**Proteome of cultured human bone marrow mesenchymal stromal cells from osteoarthritis patients [1-417 of 5843]**

Mesenchymal stromal cells were isolated from the bone marrow of people with osteoarthritis, grown in culture and analysed whole by label-free mass spectrometry. These fibroblast-like cells share most classical surface markers with synovial fibroblasts but come from a site that is not exposed to the inflamed joint.

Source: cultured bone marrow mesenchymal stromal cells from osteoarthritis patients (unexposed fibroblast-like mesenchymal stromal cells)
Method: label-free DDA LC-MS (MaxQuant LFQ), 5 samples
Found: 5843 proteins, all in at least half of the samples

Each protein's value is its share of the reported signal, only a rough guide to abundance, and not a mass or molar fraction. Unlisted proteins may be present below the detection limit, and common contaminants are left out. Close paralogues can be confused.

1. FLNA Filamin-A  3%
2. ACTG1 Actin, cytoplasmic 2  2.7%
3. MYH9 Myosin-9  2.6%
4. AHNAK Neuroblast differentiation-associated protein AHNAK  2.3%
5. PLEC Plectin  1.7%
6. ANXA2/ANXA2P2 Annexin A2  1.5%
7. VIM Vimentin  1.4%
8. PKM Pyruvate kinase PKM  0.91%
9. ACTN1 Alpha-actinin-1  0.9%
10. CALD1 Caldesmon  0.87%
11. TAGLN Transgelin  0.86%
12. LDHA L-lactate dehydrogenase A chain  0.82%
13. ANXA5 Annexin A5  0.71%
14. EEF1A1/EEF1A1P5 Elongation factor 1-alpha 1  0.7%
15. TLN1 Talin-1  0.7%
16. LMNA Prelamin-A/C  0.7%
17. TUBA1B Tubulin alpha-1B chain  0.68%
18. ANXA1 Annexin A1  0.65%
19. VCL Vinculin  0.63%
20. SERPINH1 Serpin H1  0.62%
21. P4HB Protein disulfide-isomerase  0.62%
22. HSPA5 Endoplasmic reticulum chaperone BiP  0.59%
23. PGK1 Phosphoglycerate kinase 1  0.56%
24. ENO1 Alpha-enolase  0.52%
25. HSP90B1 Endoplasmin  0.48%
26. TUBB4B Tubulin beta-4B chain  0.46%
27. FLNB Filamin-B  0.46%
28. DYNC1H1 Cytoplasmic dynein 1 heavy chain 1  0.45%
29. TPM2 Tropomyosin beta chain  0.45%
30. MSN Moesin  0.44%
31. TPI1 Triosephosphate isomerase  0.44%
32. FLNC Filamin-C  0.44%
33. EEF2 Elongation factor 2  0.42%
34. S100A6 Protein S100-A6  0.4%
35. COL1A1 Collagen alpha-1(I) chain  0.39%
36. HSPB1 Heat shock protein beta-1  0.37%
37. ACTA2/ACTG2 Actin, aortic smooth muscle  0.37%
38. CALU Calumenin  0.36%
39. IQGAP1 Ras GTPase-activating-like protein IQGAP1  0.35%
40. SPTAN1 Spectrin alpha chain, non-erythrocytic 1  0.35%
41. ACTN4 Alpha-actinin-4  0.34%
42. CALM3/CALM2/CALM1 Calmodulin-3  0.33%
43. YWHAZ 14-3-3 protein zeta/delta  0.33%
44. GSN Gelsolin  0.32%
45. ANXA6 Annexin A6  0.31%
46. CLTC Clathrin heavy chain 1  0.31%
47. ALDOA Fructose-bisphosphate aldolase A  0.31%
48. TPM1 Tropomyosin 1  0.31%
49. PDIA3 Protein disulfide-isomerase A3  0.31%
50. COL12A1 Collagen alpha-1(XII) chain  0.3%
51. MAP4 Microtubule-associated protein  0.29%
52. CFL1 Cofilin-1  0.28%
53. TPM3 Tropomyosin alpha-3 chain  0.27%
54. FN1 Fibronectin  0.27%
55. CAP1 Adenylyl cyclase-associated protein 1  0.27%
56. PFN1 Profilin-1  0.27%
57. PPIA Peptidyl-prolyl cis-trans isomerase A  0.26%
58. SPTBN1 Spectrin beta chain, non-erythrocytic 1  0.25%
59. MYOF Myoferlin  0.25%
60. TAGLN2 Transgelin-2  0.25%
61. PSAP Prosaposin  0.24%
62. LGALS1 Galectin-1  0.24%
63. GAPDH Glyceraldehyde-3-phosphate dehydrogenase  0.24%
64. ATP5F1B ATP synthase F(1) complex subunit beta, mitochondrial  0.24%
65. MYL6 Myosin light polypeptide 6  0.24%
66. HSP90AB1 Heat shock protein HSP 90-beta  0.24%
67. HSPA8 Heat shock cognate 71 kDa protein  0.24%
68. CYB5R3 NADH-cytochrome b5 reductase 3  0.24%
69. COL6A3 Collagen alpha-3(VI) chain  0.23%
70. RNH1 Ribonuclease inhibitor  0.23%
71. CKAP4 Cytoskeleton-associated protein 4  0.22%
72. CTSD Cathepsin D  0.22%
73. CRYAB Alpha-crystallin B chain  0.22%
74. GDI2 Rab GDP dissociation inhibitor beta  0.22%
75. COL1A2 Collagen alpha-2(I) chain  0.22%
76. PPIB Peptidyl-prolyl cis-trans isomerase B  0.22%
77. ATP5F1A ATP synthase F(1) complex subunit alpha, mitochondrial  0.22%
78. NME2 Nucleoside diphosphate kinase B  0.21%
79. GARS1 Glycine--tRNA ligase  0.21%
80. FKBP10 Peptidyl-prolyl cis-trans isomerase FKBP10  0.2%
81. CNN3 Calponin-3  0.2%
82. MAP1B Microtubule-associated protein 1B  0.2%
83. CALR Calreticulin  0.19%
84. HSPA9 Stress-70 protein, mitochondrial  0.19%
85. H2BC4/H2BC12/H2BC14/… Histone H2B type 1-C/E/F/G/I  0.19%
86. TUBB2B Tubulin beta-2B chain  0.19%
87. VCP Transitional endoplasmic reticulum ATPase  0.18%
88. H4C1 Histone H4  0.18%
89. LASP1 LIM and SH3 domain protein 1  0.18%
90. MYL12A Myosin regulatory light chain 12A  0.18%
91. TMSB4X Thymosin beta-4  0.18%
92. RPL6 Large ribosomal subunit protein eL6  0.17%
93. LMO7 LIM domain only protein 7  0.17%
94. GANAB Neutral alpha-glucosidase AB  0.17%
95. NNMT Nicotinamide N-methyltransferase  0.17%
96. MVP Major vault protein  0.17%
97. H2AC14/H2AC12/H2AJ/… Histone H2A type 1-J  0.17%
98. H3-3A/H3-5 Histone H3.3  0.17%
99. RPS27A Ubiquitin-ribosomal protein eS31 fusion protein  0.17%
100. TXN Thioredoxin  0.17%
101. PRDX1 Peroxiredoxin-1  0.17%
102. TPM4 Tropomyosin alpha-4 chain  0.17%
103. RRBP1 Ribosome-binding protein 1  0.17%
104. DPYSL3 Dihydropyrimidinase-related protein 3  0.16%
105. MDH2 Malate dehydrogenase, mitochondrial  0.16%
106. CNN2 Calponin-2  0.16%
107. PRKCSH Glucosidase 2 subunit beta  0.16%
108. LDHB L-lactate dehydrogenase B chain  0.16%
109. KPNB1 Importin subunit beta-1  0.16%
110. CANX Calnexin  0.16%
111. GPI Glucose-6-phosphate isomerase  0.16%
112. DPYSL2 Dihydropyrimidinase-related protein 2  0.15%
113. PSAT1 Phosphoserine aminotransferase  0.15%
114. PHGDH D-3-phosphoglycerate dehydrogenase  0.15%
115. DSTN Destrin  0.15%
116. WDR1 WD repeat-containing protein 1  0.15%
117. RPLP0 Large ribosomal subunit protein uL10  0.15%
118. YWHAE 14-3-3 protein epsilon  0.15%
119. UBA1 Ubiquitin-like modifier-activating enzyme 1  0.15%
120. RCN1 Reticulocalbin-1  0.15%
121. P4HA1 Prolyl 4-hydroxylase subunit alpha-1  0.15%
122. MYO1C Unconventional myosin-Ic  0.15%
123. PLS3 Plastin-3  0.15%
124. FSCN1 Fascin  0.14%
125. LRP1 Prolow-density lipoprotein receptor-related protein 1  0.14%
126. AARS1 Alanine--tRNA ligase, cytoplasmic  0.14%
127. HSPD1 60 kDa heat shock protein, mitochondrial  0.14%
128. COPA Coatomer subunit alpha  0.14%
129. CTSB Cathepsin B  0.14%
130. EPRS1 Bifunctional glutamate/proline--tRNA ligase  0.14%
131. EEF1G Elongation factor 1-gamma  0.14%
132. RTN4 Reticulon-4  0.14%
133. RPS12 Small ribosomal subunit protein eS12  0.14%
134. ACTR3 Actin-related protein 3  0.14%
135. PDLIM7 PDZ and LIM domain protein 7  0.14%
136. PRDX6 Peroxiredoxin-6  0.14%
137. TXNDC5 Thioredoxin domain-containing protein 5  0.13%
138. PALLD Palladin  0.13%
139. ZYX Zyxin  0.13%
140. ANPEP Aminopeptidase N  0.13%
141. HNRNPK Heterogeneous nuclear ribonucleoprotein K  0.13%
142. PGM1 Phosphoglucomutase-1  0.13%
143. RPL4 Large ribosomal subunit protein uL4  0.13%
144. ALDH1L2 Mitochondrial 10-formyltetrahydrofolate dehydrogenase  0.12%
145. FHL2 Four and a half LIM domains protein 2  0.12%
146. PGAM1 Phosphoglycerate mutase 1  0.12%
147. MARCKS Myristoylated alanine-rich C-kinase substrate  0.12%
148. WARS1 Tryptophan--tRNA ligase, cytoplasmic  0.12%
149. FERMT2 Fermitin family homolog 2  0.12%
150. ITGB1 Integrin beta-1  0.12%
151. PLOD2 Procollagen-lysine,2-oxoglutarate 5-dioxygenase 2  0.12%
152. PRDX5 Peroxiredoxin-5, mitochondrial  0.12%
153. HADHA Trifunctional enzyme subunit alpha, mitochondrial  0.11%
154. THBS1 Thrombospondin-1  0.11%
155. SND1 Staphylococcal nuclease domain-containing protein 1  0.11%
156. PDLIM5 PDZ and LIM domain protein 5  0.11%
157. CCT2 T-complex protein 1 subunit beta  0.11%
158. HYOU1 Hypoxia up-regulated protein 1  0.11%
159. MAP1A Microtubule-associated protein 1A  0.11%
160. RPS3 Small ribosomal subunit protein uS3  0.11%
161. RPN1 Dolichyl-diphosphooligosaccharide--protein glycosyltransferase subunit 1  0.11%
162. IPO5 Importin-5  0.11%
163. EIF4A1 Eukaryotic initiation factor 4A-I  0.11%
164. NPM1 Nucleophosmin  0.11%
165. GSTP1 Glutathione S-transferase P  0.11%
166. PARK7 Parkinson disease protein 7  0.11%
167. COPG1 Coatomer subunit gamma-1  0.11%
168. LMCD1 LIM and cysteine-rich domains protein 1  0.11%
169. EHD2 EH domain-containing protein 2  0.11%
170. GCN1 Stalled ribosome sensor GCN1  0.1%
171. LRRC59 Leucine-rich repeat-containing protein 59  0.1%
172. RPS3A Small ribosomal subunit protein eS1  0.1%
173. HNRNPM Heterogeneous nuclear ribonucleoprotein M  0.1%
174. RPS4X Small ribosomal subunit protein eS4, X isoform  0.1%
175. P4HA2 Prolyl 4-hydroxylase subunit alpha-2  0.1%
176. SLC25A6 ADP/ATP translocase 3  0.1%
177. HK1 Hexokinase-1  0.1%
178. FKBP9 Peptidyl-prolyl cis-trans isomerase FKBP9  0.1%
179. CAND1 Cullin-associated NEDD8-dissociated protein 1  0.099%
180. HDLBP Vigilin  0.099%
181. AHNAK2 Protein AHNAK2  0.099%
182. PCK2 Phosphoenolpyruvate carboxykinase [GTP], mitochondrial  0.098%
183. RCN3 Reticulocalbin-3  0.098%
184. ACLY ATP-citrate synthase  0.096%
185. PDIA4 Protein disulfide-isomerase A4  0.096%
186. TKT Transketolase  0.096%
187. PPP2R1A Serine/threonine-protein phosphatase 2A 65 kDa regulatory subunit A alpha isoform  0.095%
188. PRKDC DNA-dependent protein kinase catalytic subunit  0.095%
189. NCL Nucleolin  0.094%
190. SPARC SPARC  0.093%
191. PLIN3 Perilipin-3  0.093%
192. AK1 Adenylate kinase isoenzyme 1  0.092%
193. CCT6A T-complex protein 1 subunit zeta  0.092%
194. CAPN2 Calpain-2 catalytic subunit  0.092%
195. STAT1 Signal transducer and activator of transcription 1-alpha/beta  0.091%
196. GBE1 1,4-alpha-glucan-branching enzyme  0.09%
197. PDCD6IP Programmed cell death 6-interacting protein  0.089%
198. UGDH UDP-glucose 6-dehydrogenase  0.088%
199. HSP90AA1 Heat shock protein HSP 90-alpha  0.088%
200. CTNNA1 Catenin alpha-1  0.088%
201. CRIP2 Cysteine-rich protein 2  0.087%
202. PYGB Glycogen phosphorylase, brain form  0.087%
203. H1-2 Histone H1.2  0.086%
204. PRDX4 Peroxiredoxin-4  0.085%
205. IARS1 Isoleucine--tRNA ligase, cytoplasmic  0.085%
206. CAV1 Caveolin-1  0.084%
207. UCHL1 Ubiquitin carboxyl-terminal hydrolase isozyme L1  0.084%
208. CLIC1 Chloride intracellular channel protein 1  0.084%
209. CSRP1 Cysteine and glycine-rich protein 1  0.084%
210. EEF1D Elongation factor 1-delta  0.083%
211. HNRNPA2B1 Heterogeneous nuclear ribonucleoproteins A2/B1  0.083%
212. LIMA1 LIM domain and actin-binding protein 1  0.083%
213. PFKP ATP-dependent 6-phosphofructokinase, platelet type  0.082%
214. SEPTIN11 Septin-11  0.082%
215. TCP1 T-complex protein 1 subunit alpha  0.082%
216. SEC23A Protein transport protein Sec23A  0.081%
217. CCT8 T-complex protein 1 subunit theta  0.081%
218. COPB1 Coatomer subunit beta  0.08%
219. RPL3 Large ribosomal subunit protein uL3  0.08%
220. ARF4 ADP-ribosylation factor 4  0.08%
221. VAT1 Synaptic vesicle membrane protein VAT-1 homolog  0.08%
222. VDAC1 Non-selective voltage-gated ion channel VDAC1  0.08%
223. CCT3 T-complex protein 1 subunit gamma  0.079%
224. RPS18 Small ribosomal subunit protein uS13  0.079%
225. BASP1 Brain acid soluble protein 1  0.079%
226. SLC3A2 Amino acid transporter heavy chain SLC3A2  0.079%
227. IDH1 Isocitrate dehydrogenase [NADP] cytoplasmic  0.078%
228. MYH10 Myosin-10  0.078%
229. RPLP1 Large ribosomal subunit protein P1  0.078%
230. AP2B1 AP-2 complex subunit beta  0.078%
231. RPS7 Small ribosomal subunit protein eS7  0.078%
232. CAPNS1 Calpain small subunit 1  0.077%
233. ADH5 Alcohol dehydrogenase class-3  0.076%
234. CAPZB F-actin-capping protein subunit beta  0.076%
235. PDIA6 Protein disulfide-isomerase A6  0.076%
236. COL6A1 Collagen alpha-1(VI) chain  0.075%
237. EZR Ezrin  0.075%
238. RPS11 Small ribosomal subunit protein uS17  0.075%
239. HSPA1B/HSPA1A Heat shock 70 kDa protein 1B  0.075%
240. KIF5B Kinesin-1 heavy chain  0.075%
241. PSMD2 26S proteasome non-ATPase regulatory subunit 2  0.074%
242. SEC31A Protein transport protein Sec31A  0.074%
243. CCT7 T-complex protein 1 subunit eta  0.074%
244. HADHB Trifunctional enzyme subunit beta, mitochondrial  0.074%
245. RPS13 Small ribosomal subunit protein uS15  0.073%
246. RPL7 Large ribosomal subunit protein uL30  0.073%
247. CCT5 T-complex protein 1 subunit epsilon  0.072%
248. ACTR2 Actin-related protein 2  0.072%
249. RPL5 Large ribosomal subunit protein uL18  0.071%
250. CCT4 T-complex protein 1 subunit delta  0.071%
251. RAP1B/RAP1BL Ras-related protein Rap-1b  0.071%
252. YARS1 Tyrosine--tRNA ligase, cytoplasmic  0.07%
253. YWHAQ 14-3-3 protein theta  0.07%
254. PEBP1 Phosphatidylethanolamine-binding protein 1  0.07%
255. RPS9 Small ribosomal subunit protein uS4  0.07%
256. RPSA Small ribosomal subunit protein uS2  0.069%
257. AP2A1 AP-2 complex subunit alpha-1  0.069%
258. NIBAN2 Protein Niban 2  0.069%
259. TALDO1 Transaldolase  0.069%
260. P3H1 Prolyl 3-hydroxylase 1  0.069%
261. EIF4G1 Eukaryotic translation initiation factor 4 gamma 1  0.068%
262. PDLIM1 PDZ and LIM domain protein 1  0.068%
263. RAN GTP-binding nuclear protein Ran  0.068%
264. STIP1 Stress-induced-phosphoprotein 1  0.067%
265. RPS19 Small ribosomal subunit protein eS19  0.067%
266. RPL12 Large ribosomal subunit protein uL11  0.067%
267. RPL27A Large ribosomal subunit protein uL15  0.067%
268. UTRN Utrophin  0.067%
269. TUFM Elongation factor Tu, mitochondrial  0.066%
270. CAVIN1 Caveolae-associated protein 1  0.066%
271. GLS Glutaminase kidney isoform, mitochondrial  0.066%
272. HSPB6 Heat shock protein beta-6  0.066%
273. ESYT1 Extended synaptotagmin-1  0.066%
274. PRDX2 Peroxiredoxin-2  0.065%
275. RACK1 Small ribosomal subunit protein RACK1  0.065%
276. RPL23A Large ribosomal subunit protein uL23  0.065%
277. RPN2 Dolichyl-diphosphooligosaccharide--protein glycosyltransferase subunit 2  0.065%
278. ATIC Bifunctional purine biosynthesis protein ATIC  0.065%
279. GSTO1 Glutathione S-transferase omega-1  0.065%
280. KTN1 Kinectin  0.064%
281. ARHGDIA Rho GDP-dissociation inhibitor 1  0.064%
282. DDX3X ATP-dependent RNA helicase DDX3X  0.064%
283. H2AX Histone H2AX  0.064%
284. SEPTIN2 Septin-2  0.064%
285. G6PD Glucose-6-phosphate 1-dehydrogenase  0.064%
286. TUBB6 Tubulin beta-6 chain  0.064%
287. FTH1 Ferritin heavy chain  0.063%
288. ESD S-formylglutathione hydrolase  0.063%
289. RPL18 Large ribosomal subunit protein eL18  0.062%
290. RHOA Transforming protein RhoA  0.062%
291. LRPPRC Leucine-rich PPR motif-containing protein, mitochondrial  0.062%
292. HNRNPU Heterogeneous nuclear ribonucleoprotein U  0.062%
293. HSPA4 Heat shock 70 kDa protein 4  0.062%
294. ILF3 Interleukin enhancer-binding factor 3  0.062%
295. PYGL Glycogen phosphorylase, liver form  0.062%
296. RPS2 Small ribosomal subunit protein uS5  0.062%
297. PABPC1 Polyadenylate-binding protein 1  0.061%
298. CTTN Src substrate cortactin  0.061%
299. MIF Macrophage migration inhibitory factor  0.061%
300. LARS1 Leucine--tRNA ligase, cytoplasmic  0.061%
301. DDX1 ATP-dependent RNA helicase DDX1  0.061%
302. RAC1/RAC3 Ras-related C3 botulinum toxin substrate 1  0.061%
303. UGP2 UTP--glucose-1-phosphate uridylyltransferase  0.06%
304. TARS1 Threonine--tRNA ligase 1, cytoplasmic  0.06%
305. RPS8 Small ribosomal subunit protein eS8  0.06%
306. RARS1 Arginine--tRNA ligase, cytoplasmic  0.06%
307. CNN1 Calponin-1  0.06%
308. IMMT MICOS complex subunit MIC60  0.06%
309. NARS1 Asparagine--tRNA ligase, cytoplasmic  0.06%
310. EEA1 Early endosome antigen 1  0.06%
311. S100A11 Protein S100-A11  0.059%
312. SEPTIN9 Septin-9  0.059%
313. CDC42 Cell division control protein 42 homolog  0.059%
314. SORBS2 Sorbin and SH3 domain-containing protein 2  0.059%
315. MRC2 C-type mannose receptor 2  0.059%
316. RPS6 Small ribosomal subunit protein eS6  0.059%
317. PHB1 Prohibitin 1  0.058%
318. XRCC6 X-ray repair cross-complementing protein 6  0.058%
319. ATL3 Atlastin-3  0.058%
320. RPL26 Large ribosomal subunit protein uL24  0.058%
321. PGD 6-phosphogluconate dehydrogenase, decarboxylating  0.058%
322. RPL13 Large ribosomal subunit protein eL13  0.058%
323. SHMT2 Serine hydroxymethyltransferase, mitochondrial  0.058%
324. RPL7A Large ribosomal subunit protein eL8  0.058%
325. DBN1 Drebrin  0.058%
326. TMSB10 Thymosin beta-10  0.057%
327. YWHAH 14-3-3 protein eta  0.057%
328. ACO2 Aconitate hydratase, mitochondrial  0.057%
329. UGGT1 UDP-glucose:glycoprotein glucosyltransferase 1  0.057%
330. NPEPPS Puromycin-sensitive aminopeptidase  0.057%
331. TPD52L2 Tumor protein D54  0.057%
332. ITGAV Integrin alpha-V  0.056%
333. ARPC2 Actin-related protein 2/3 complex subunit 2  0.056%
334. EIF3A Eukaryotic translation initiation factor 3 subunit A  0.056%
335. EPHX1 Epoxide hydrolase 1  0.056%
336. DSP Desmoplakin  0.056%
337. ARCN1 Coatomer subunit delta  0.055%
338. DCTN2 Dynactin subunit 2  0.055%
339. OLA1 Obg-like ATPase 1  0.054%
340. MAPK1 Mitogen-activated protein kinase 1  0.054%
341. COPB2 Coatomer subunit beta'  0.054%
342. KRT7 Keratin, type II cytoskeletal 7  0.054%
343. CARS1 Cysteine--tRNA ligase, cytoplasmic  0.053%
344. VDAC2 Non-selective voltage-gated ion channel VDAC2  0.053%
345. H1-5 Histone H1.5  0.053%
346. PPP1CA Serine/threonine-protein phosphatase PP1-alpha catalytic subunit  0.053%
347. ATP5PD ATP synthase peripheral stalk subunit d, mitochondrial  0.053%
348. RAD23B UV excision repair protein RAD23 homolog B  0.052%
349. TUBA1C Tubulin alpha-1C chain  0.052%
350. RPL10 Large ribosomal subunit protein uL16  0.052%
351. CORO1C Coronin-1C  0.052%
352. HNRNPD Heterogeneous nuclear ribonucleoprotein D0  0.052%
353. FASN Fatty acid synthase  0.052%
354. SARS1 Serine--tRNA ligase, cytoplasmic  0.051%
355. PTBP1 Polypyrimidine tract-binding protein 1  0.051%
356. MYL3 Myosin light chain 3  0.051%
357. EEF1B2 Elongation factor 1-beta  0.051%
358. RAB1A Ras-related protein Rab-1A  0.051%
359. NT5E 5'-nucleotidase  0.051%
360. RPL11 Large ribosomal subunit protein uL5  0.051%
361. ACTR1A Alpha-centractin  0.05%
362. SYNCRIP Heterogeneous nuclear ribonucleoprotein Q  0.05%
363. COMT Catechol O-methyltransferase  0.05%
364. APRT Adenine phosphoribosyltransferase  0.05%
365. TGM2 Protein-glutamine gamma-glutamyltransferase 2  0.05%
366. FHL1 Four and a half LIM domains protein 1  0.05%
367. PCBP2 Poly(rC)-binding protein 2  0.05%
368. CSE1L Exportin-2  0.05%
369. CLIC4 Chloride intracellular channel protein 4  0.05%
370. ARHGAP1 Rho GTPase-activating protein 1  0.049%
371. HSPA6/HSPA7 Heat shock 70 kDa protein 6  0.049%
372. ALDH18A1 Delta-1-pyrroline-5-carboxylate synthase  0.049%
373. RPS16 Small ribosomal subunit protein uS9  0.049%
374. GFPT1 Glutamine--fructose-6-phosphate aminotransferase [isomerizing] 1  0.049%
375. ATP1A1 Sodium/potassium-transporting ATPase subunit alpha-1  0.049%
376. PGLS 6-phosphogluconolactonase  0.049%
377. ETFA Electron transfer flavoprotein subunit alpha, mitochondrial  0.049%
378. MATR3 Matrin-3  0.049%
379. DCTN1 Dynactin subunit 1  0.048%
380. DARS1 Aspartate--tRNA ligase, cytoplasmic  0.048%
381. SFPQ Splicing factor, proline- and glutamine-rich  0.048%
382. ALDH9A1 4-trimethylaminobutyraldehyde dehydrogenase  0.048%
383. EPB41L2 Band 4.1-like protein 2  0.048%
384. COL6A2 Collagen alpha-2(VI) chain  0.048%
385. PCBP1 Poly(rC)-binding protein 1  0.047%
386. AKR1A1 Aldo-keto reductase family 1 member A1  0.047%
387. XRCC5 X-ray repair cross-complementing protein 5  0.047%
388. RPL15 Large ribosomal subunit protein eL15  0.047%
389. VARS1 Valine--tRNA ligase  0.047%
390. RPS14 Small ribosomal subunit protein uS11  0.047%
391. HNRNPC Heterogeneous nuclear ribonucleoproteins C1/C2  0.047%
392. SEPTIN7 Septin-7  0.047%
393. PDLIM4 PDZ and LIM domain protein 4  0.047%
394. GDI1 Rab GDP dissociation inhibitor alpha  0.047%
395. MYLK Myosin light chain kinase, smooth muscle  0.047%
396. AKAP12 A-kinase anchor protein 12  0.046%
397. TNS1 Tensin-1  0.046%
398. LPP Lipoma-preferred partner  0.046%
399. USP5 Ubiquitin carboxyl-terminal hydrolase 5  0.046%
400. HINT1 Adenosine 5'-monophosphoramidase HINT1  0.046%
401. DDX39B Spliceosome RNA helicase DDX39B  0.046%
402. TNKS1BP1 182 kDa tankyrase-1-binding protein  0.046%
403. RPL10A Large ribosomal subunit protein uL1  0.046%
404. PPP1R12A Protein phosphatase 1 regulatory subunit 12A  0.046%
405. EIF2S3/EIF2S3B Eukaryotic translation initiation factor 2 subunit 3  0.045%
406. TGFB1I1 Transforming growth factor beta-1-induced transcript 1 protein  0.045%
407. RPL17 Large ribosomal subunit protein uL22  0.045%
408. ASS1 Argininosuccinate synthase  0.045%
409. TSPO Translocator protein  0.045%
410. RTCB RNA-splicing ligase RtcB homolog  0.044%
411. RPS5 Small ribosomal subunit protein uS7  0.044%
412. HP1BP3 Heterochromatin protein 1-binding protein 3  0.044%
413. PHB2 Prohibitin-2  0.044%
414. CAMK2D Calcium/calmodulin-dependent protein kinase type II subunit delta  0.044%
415. HNRNPA1 Heterogeneous nuclear ribonucleoprotein A1  0.043%
416. YWHAB 14-3-3 protein beta/alpha  0.043%
417. CS Citrate synthase, mitochondrial  0.043%

Cytoskeletal and scaffolding proteins dominate the top of the list, including filamin A, cytoplasmic actin, non-muscle myosin-9, AHNAK, plectin and vimentin. Contractile, smooth-muscle-type proteins such as transgelin, caldesmon, tropomyosin beta and smooth muscle actin are prominent, as are glycolytic enzymes (pyruvate kinase, lactate dehydrogenase A) and collagen-processing chaperones such as serpin H1 and protein disulfide-isomerase.